Title: Neu2 (Sialidase-2) in Mus musculus [Q9JMH3]

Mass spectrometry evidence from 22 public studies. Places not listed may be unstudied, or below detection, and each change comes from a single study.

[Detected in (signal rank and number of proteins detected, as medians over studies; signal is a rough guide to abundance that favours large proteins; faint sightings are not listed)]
- muscle — no. 1300 of 3500 (1 study)
- skeletal muscle — no. 1300 of 3300 (7 studies, 1100 to 2000)
- quadriceps muscle — no. 1700 of 4700 (2 studies, 1500 to 1900)
- triceps brachii muscle — no. 1100 of 2000 (1 study)
- tibialis anterior muscle — no. 1400 of 2400 (2 studies, 1100 to 1600)
- gastrocnemius muscle — no. 2100 of 4100 (3 studies, 1600 to 2400)
- muscle-tendon junction — no. 2000 of 3400 (1 study)
- soleus muscle — no. 2500 of 4900 (4 studies, 2300 to 3000)
- diaphragm — no. 3800 of 6100 (1 study)
- thymus — no. 4700 of 8000 (1 study)
- thoracic aorta — no. 5400 of 7900 (1 study)
- striatum — no. 6000 of 8800 (1 study)

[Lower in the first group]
- gastrocnemius muscle of adult male mice | muscle-specific Taz knockout vs wild type, both on high-fat control diet | 1.6-fold (n=5)